AP-1 complex subunit gamma (AP1G1), Chlorocebus sabaeus

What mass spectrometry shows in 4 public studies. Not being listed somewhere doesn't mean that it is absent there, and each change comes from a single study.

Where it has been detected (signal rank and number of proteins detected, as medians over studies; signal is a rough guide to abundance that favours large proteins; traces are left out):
- COS-7 cells: #1500 of 7900 (1 study)
- Vero E6 cells: #1700 of 5100 (2 studies, 1200 to 2200)
- Vero E6 cells (Chlorocebus sabaeus with Severe acute respiratory syndrome coronavirus 2): #1700 of 4400 (3 studies, 780 to 2000)